**Armadillo repeat-containing protein 7 (Armc7) in Mus musculus**

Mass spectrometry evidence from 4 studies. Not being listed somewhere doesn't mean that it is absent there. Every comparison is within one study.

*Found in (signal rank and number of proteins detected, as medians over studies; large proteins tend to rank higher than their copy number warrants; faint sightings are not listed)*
* spleen T cells; rank 2200 of 3300 (1 study)
* cytotoxic T cells; rank 3500 of 6600 (1 study)
* thymus; rank 5500 of 8000 (1 study)

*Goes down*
* TLR9 ligand added vs none, in wild-type B cells stimulated with anti-IgM and anti-CD40, in splenic CD23+ B cells from mice, purified and stimulated in vitro: 1.3-fold (n=4)
* TLR9 ligand added vs none, in Rock1 knockout B cells stimulated with anti-IgM and anti-CD40, in splenic CD23+ B cells from mice, purified and stimulated in vitro: 1.4-fold (n=4)